APZ42_013392, Putative Hydroxypyruvate isomerase, Daphnia magna

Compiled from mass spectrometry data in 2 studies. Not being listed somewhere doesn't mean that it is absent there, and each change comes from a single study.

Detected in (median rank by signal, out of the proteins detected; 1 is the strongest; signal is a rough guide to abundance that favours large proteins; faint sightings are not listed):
  gut  rank 880 of 5000 (1 study)
  whole body  rank 1200 of 4400 (1 study)
  whole organism  rank 1200 of 2300 (1 study)